## Gtf2i General transcription factor II-I, Mus musculus (entries 1 to 201 of 402)

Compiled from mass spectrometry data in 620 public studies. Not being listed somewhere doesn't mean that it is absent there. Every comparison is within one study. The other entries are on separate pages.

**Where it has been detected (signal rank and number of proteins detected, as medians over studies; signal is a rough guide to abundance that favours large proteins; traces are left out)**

B16-F10 cells [rank 170 of 7400 (1 study)]
cochlea [rank 90 of 1300 (1 study)]
embryo head [rank 220 of 7400 (1 study)]
B16 cells [rank 270 of 5600 (1 study)]
retinal progenitor cells [rank 260 of 4700 (1 study)]
spinal cord neural stem cells [rank 290 of 5400 (1 study)]
MH22a cells [rank 320 of 6300 (1 study)]
neocortex [rank 300 of 5100 (1 study)]
head [rank 320 of 5800 (1 study)]
LLC cells [rank 320 of 5500 (1 study)]
forebrain [rank 380 of 7600 (1 study)]
embryo [rank 340 of 5700 (1 study)]
posterior presomitic mesoderm [rank 400 of 7400 (1 study)]
somites [rank 400 of 7500 (1 study)]
anterior presomitic mesoderm [rank 410 of 7500 (1 study)]
NSC-34 cells [rank 380 of 6300 (1 study)]
lymph node T cells [rank 400 of 7000 (1 study)]
spinal cord stem cell cultures [rank 350 of 4900 (1 study)]
KP-1 cells [rank 310 of 3600 (1 study)]
blood progenitor cells [rank 470 of 8300 (1 study)]
preMegE bone marrow progenitors [rank 380 of 4200 (1 study)]
N9 microglia [rank 500 of 6300 (1 study)]
primary neurons [rank 600 of 9200 (1 study)]
inhibitory forebrain neurons [rank 390 of 3800 (1 study)]
Th2 cells [rank 580 of 7200 (2 studies, 330 to 830)]
bone marrow inflammatory monocytes [rank 560 of 6700 (1 study)]
tail tendon [rank 350 of 2300 (1 study)]
E0771 cells [rank 570 of 6000 (1 study)]
ML-1 cells [rank 620 of 7000 (1 study)]
neural retina [rank 590 of 6200 (2 studies, 460 to 720)]
fibroblasts [rank 630 of 6400 (2 studies, 580 to 680)]
spermatogonia [rank 620 of 5900 (2 studies, 500 to 740)]
forebrain excitatory neurons [rank 560 of 4700 (1 study)]
alveolar type 2 cells [rank 500 of 3700 (1 study)]
cardiac outflow tract [rank 650 of 6200 (1 study)]
neural stem cells [rank 490 of 3600 (4 studies, 440 to 690)]
preCFU-E bone marrow progenitors [rank 550 of 4400 (1 study)]
lung tumor [rank 640 of 5500 (1 study)]
fetal liver HSPCs [rank 540 of 3800 (1 study)]
hepatoma cells [rank 840 of 8600 (1 study)]
activated splenocytes [rank 650 of 5000 (1 study)]
ovary [rank 780 of 6900 (2 studies, 400 to 1200)]
neural progenitor cells [rank 480 of 2400 (3 studies, 220 to 630)]
spermatocytes [rank 820 of 7000 (1 study)]
activated CD4+ T cells [rank 670 of 4600 (2 studies, 540 to 810)]
lung fibroblasts [rank 830 of 7100 (1 study)]
Th17 cells [rank 680 of 4600 (2 studies, 320 to 1000)]
cortical GFP-negative cells [rank 630 of 3900 (2 studies, 160 to 1100)]
KPK cells [rank 610 of 3700 (1 study)]
glomeruli [rank 1000 of 9700 (1 study)]
embryonic cerebral cortex [rank 790 of 6200 (2 studies, 410 to 1200)]
MEF cells [rank 740 of 5100 (1 study)]
pancreatic epithelial cells [rank 760 of 5400 (1 study)]
cortical neurons (Mus musculus with West Nile virus) [rank 730 of 4800 (1 study)]
granulosa cells [rank 600 of 3200 (1 study)]
pluripotent stem cells [rank 890 of 7000 (1 study)]
naive CD8+ T cells [rank 740 of 4700 (2 studies, 700 to 790)]
T cells [rank 790 of 5100 (4 studies, 570 to 1500)]
cortical neurons [rank 850 of 5200 (8 studies, middle half 680 to 1400)]
back skin [rank 710 of 3600 (1 study)]
microglia [rank 930 of 6000 (9 studies, middle half 820 to 1100)]
immortalized macrophages [rank 850 of 4900 (1 study)]
cortical astrocytes [rank 980 of 6500 (1 study)]
retina [rank 680 of 3100 (15 studies, middle half 480 to 960)]
activated B cells [rank 1100 of 7800 (2 studies, 1000 to 1200)]
dentate gyrus granule cell layer [rank 760 of 3700 (1 study)]
leukemia stem cells [rank 990 of 6100 (2 studies, 680 to 1300)]
lung adenocarcinoma cells [rank 940 of 5500 (1 study)]
cortical thymic epithelial cells [rank 690 of 2900 (1 study)]
peritoneal mast cells [rank 900 of 4700 (1 study)]
MutuDC cells [rank 1100 of 6400 (1 study)]
intestinal organoids [rank 890 of 4600 (3 studies, 550 to 1600)]
kidney medullary cells [rank 860 of 4200 (1 study)]
cone photoreceptors [rank 440 of 1100 (1 study)]
thymus [rank 1200 of 7800 (3 studies, 870 to 2400)]
lineage-negative bone marrow cells [rank 850 of 4000 (1 study)]
hematopoietic progenitor cells [rank 1100 of 6600 (1 study)]
neuroblastoma tumor [rank 1200 of 8200 (2 studies, 980 to 1500)]
LSK hematopoietic stem and progenitor cells [rank 530 of 1500 (1 study)]
Ba/F3 cells [rank 960 of 4900 (3 studies, 900 to 1000)]
gastruloids [rank 980 of 5000 (1 study)]
Pfa1 cells [rank 880 of 4100 (1 study)]
bone marrow pro/pre-B cells [rank 900 of 4200 (1 study)]
cytotoxic T cells [rank 1100 of 6600 (5 studies, 980 to 1500)]
forepaw [rank 830 of 3500 (1 study)]
EpH4 cells [rank 600 of 1800 (1 study)]
thalamus [rank 1300 of 8800 (1 study)]
Neuro-2a cells [rank 1200 of 6900 (3 studies, 990 to 3700)]
heart left ventricle [rank 1000 of 5000 (3 studies, 740 to 1400)]
embryonic stem cells [rank 1000 of 5000 (25 studies, middle half 810 to 1400)]
mesangial cells [rank 860 of 3500 (1 study)]
Y1 cells [rank 850 of 3400 (1 study)]
glomerular endothelial cells [rank 930 of 4000 (1 study)]
CD8+ T cells [rank 1200 of 6500 (15 studies, middle half 900 to 1300)]
LM3 cells [rank 1100 of 5800 (1 study)]
AML12 cells [rank 960 of 4100 (3 studies, 750 to 1900)]
hematopoietic stem cells [rank 590 of 1500 (3 studies, 420 to 830)]
kidney glomerulus [rank 1400 of 8800 (1 study)]
T-cell blasts [rank 980 of 4100 (1 study)]
liver endothelial cells [rank 980 of 4100 (1 study)]
mIMCD-3 cells [rank 1100 of 5100 (2 studies, 680 to 1500)]
podocytes [rank 1200 of 5500 (2 studies, 900 to 1400)]
AML cells [rank 1200 of 5600 (1 study)]
diaphragm [rank 1200 of 6100 (1 study)]
round spermatids [rank 1200 of 6100 (2 studies, 710 to 1800)]
brainstem [rank 1100 of 5000 (2 studies, 160 to 2100)]
lens [rank 890 of 3100 (2 studies, 840 to 930)]
BMA3.1A7 cells [rank 1200 of 5500 (1 study)]
hepatocellular carcinoma tumor [rank 540 of 1100 (1 study)]
CD4+ T cells [rank 1300 of 6600 (8 studies, middle half 1100 to 1500)]
testis [rank 1300 of 6600 (6 studies, 1100 to 1900)]
pre-B cells [rank 910 of 3100 (1 study)]
tenocytes [rank 1300 of 6200 (1 study)]
NCU10K cells [rank 990 of 3600 (1 study)]
cancer-associated fibroblasts [rank 1200 of 5500 (1 study)]
bEnd.3 cells [rank 1200 of 5300 (2 studies, 1100 to 1400)]
cardiomyocytes [rank 1300 of 5500 (3 studies, 620 to 2600)]
CT26 cells [rank 820 of 2100 (1 study)]
liver sinusoidal endothelial cells [rank 1400 of 6500 (1 study)]
colon (Mus musculus with Citrobacter rodentium) [rank 1200 of 4700 (1 study)]
spleen B cells [rank 1400 of 5900 (2 studies, 1300 to 1400)]
Hoxb8-FL cells [rank 920 of 2600 (1 study)]
Hoxb8 progenitor cells [rank 1300 of 4800 (1 study)]
iKras PDAC cells [rank 1300 of 5100 (1 study)]
J774A.1 cells [rank 1400 of 5900 (1 study)]
muscle stem cells [rank 1400 of 5900 (2 studies, 1300 to 1600)]
nucleus accumbens [rank 1400 of 5400 (1 study)]
femur [rank 1500 of 6200 (1 study)]
naive CD4+ T cells [rank 1100 of 3500 (4 studies, 410 to 1200)]
NIH-3T3 cells [rank 1300 of 4600 (8 studies, middle half 980 to 1500)]
cortical cultures [rank 970 of 2700 (2 studies, 230 to 1700)]
rod photoreceptors [rank 610 of 1100 (1 study)]
IMG microglial cells [rank 1700 of 7700 (2 studies, 1400 to 1900)]
primary myoblasts [rank 1300 of 5000 (2 studies, 1200 to 1500)]
RAW264.7 cells [rank 1200 of 3800 (6 studies, 380 to 1700)]
small cell lung cancer cells [rank 1500 of 5700 (1 study)]
BV-2 cells [rank 1500 of 6100 (4 studies, 1400 to 2600)]
embryonic fibroblasts [rank 1400 of 5300 (24 studies, middle half 960 to 1900)]
forearm bone [rank 1600 of 6400 (1 study)]
type II pneumocytes [rank 810 of 1600 (1 study)]
skin fibroblasts [rank 1500 of 5400 (1 study)]
reprogrammed hepatocytes [rank 1300 of 3800 (1 study)]
astrocytes [rank 1700 of 6800 (2 studies, 1400 to 2000)]
peritoneal exudate cells [rank 1400 of 4700 (1 study)]
sublingual gland [rank 1300 of 3900 (1 study)]
colon epithelial cells [rank 1700 of 5800 (4 studies, 790 to 2400)]
bone marrow [rank 1900 of 7600 (2 studies, 1600 to 2300)]
pelvis [rank 1700 of 6100 (1 study)]
prefrontal cortex [rank 1700 of 5600 (4 studies, 1400 to 1900)]
spleen [rank 1800 of 6600 (11 studies, middle half 1600 to 1900)]
cerebellum [rank 1600 of 5500 (9 studies, middle half 1300 to 1900)]
CLU177 cells [rank 1400 of 4100 (1 study)]
natural killer cells [rank 1500 of 4600 (2 studies, 1400 to 1600)]
induced regulatory T cells [rank 1400 of 3800 (1 study)]
B cells [rank 1700 of 6000 (3 studies, 500 to 2200)]
muscle satellite cells [rank 1200 of 2700 (1 study)]
brain endothelial cells [rank 1500 of 4300 (5 studies, 850 to 2000)]
glomerulus [rank 1600 of 5100 (4 studies, 1400 to 2100)]
cerebral microvessels [rank 1100 of 2300 (1 study)]
pancreatic islets [rank 1800 of 5900 (5 studies, 1700 to 1900)]
dorsal root ganglion [rank 2100 of 7900 (3 studies, 1100 to 2200)]
hippocampal neurons [rank 2000 of 7300 (2 studies, 1900 to 2100)]
CGR8 cells [rank 1800 of 6000 (1 study)]
tibialis anterior muscle [rank 1200 of 2400 (2 studies, 750 to 1600)]
paw skin [rank 2000 of 6900 (2 studies, 1700 to 2200)]
osteoclasts [rank 1400 of 3400 (1 study)]
pancreas [rank 2000 of 7000 (3 studies, 1500 to 2400)]
preosteoclasts [rank 1800 of 5600 (1 study)]
blood basophils [rank 1500 of 3700 (1 study)]
lung [rank 1800 of 5800 (15 studies, middle half 1400 to 2400)]
pancreatic cancer organoids [rank 1700 of 5100 (1 study)]
olfactory bulb [rank 1500 of 3600 (3 studies, 1000 to 1600)]
lung tumor-derived cells [rank 1000 of 1800 (1 study)]
jejunum [rank 2000 of 6700 (2 studies, 1500 to 2500)]
submandibular gland [rank 1500 of 3900 (1 study)]
immortalized bone marrow-derived macrophages [rank 1600 of 4400 (5 studies, 1100 to 2100)]
bone marrow monocytes [rank 1600 of 4100 (1 study)]
kidney [rank 1900 of 5800 (20 studies, middle half 1400 to 2100)]
hepatocytes [rank 2100 of 7100 (2 studies, 1600 to 2600)]
MPC3 cells [rank 1300 of 2500 (1 study)]
colon epithelium (Mus musculus with Citrobacter rodentium) [rank 2100 of 6300 (1 study)]
cortical cultures (Mus musculus with Human alphaherpesvirus 1) [rank 1700 of 4100 (1 study)]
C2C12 cells [rank 2000 of 6100 (2 studies, 1500 to 2600)]
bone marrow-derived macrophages [rank 2100 of 6200 (7 studies, 600 to 3500)]
brain [rank 2000 of 5500 (38 studies, middle half 1600 to 2500)]
stomach [rank 2300 of 7700 (3 studies, 1400 to 2900)]
hippocampal CA pyramidal cell layer [rank 1600 of 3800 (1 study)]
macrophages [rank 2000 of 5500 (2 studies, 1100 to 2900)]
calvaria [rank 1800 of 4600 (1 study)]
kidney tubules [rank 2100 of 6100 (2 studies, 2000 to 2200)]
MIN6 cells [rank 2100 of 5600 (2 studies, 1900 to 2300)]
large intestine [rank 2400 of 7300 (1 study)]
colon [rank 2400 of 7500 (5 studies, 2200 to 3800)]
cortico-hippocampal neurons [rank 1800 of 4000 (1 study)]
mast cells [rank 2300 of 6600 (1 study)]
peritoneal macrophages [rank 2400 of 6800 (1 study)]
ileum [rank 2200 of 6100 (1 study)]
skeletal muscle [rank 1900 of 4600 (5 studies, 780 to 3000)]
3T3-L1 adipocytes [rank 1600 of 3000 (1 study)]
small intestine epithelium [rank 1900 of 4200 (2 studies, 1500 to 2300)]
intestinal crypts [rank 1800 of 3800 (2 studies, 1600 to 1900)]